RPL4B Large ribosomal subunit protein uL4 in Candida albicans

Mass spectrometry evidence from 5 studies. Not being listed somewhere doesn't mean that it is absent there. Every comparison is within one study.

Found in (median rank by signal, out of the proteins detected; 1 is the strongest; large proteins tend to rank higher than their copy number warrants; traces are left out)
• cultured cells | no. 18 of 3600 (3 studies, 2 to 84)
• bone marrow-derived macrophages (Mus musculus with Candida albicans) | no. 120 of 9300 (1 study)

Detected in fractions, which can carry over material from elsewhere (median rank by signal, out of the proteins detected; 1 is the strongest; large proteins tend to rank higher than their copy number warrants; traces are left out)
• cultured cells, mitochondria | no. 280 of 2000 (1 study)

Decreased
• 15 min copper stress vs before copper, wild type, in Candida albicans cells: 1.6-fold (n=3)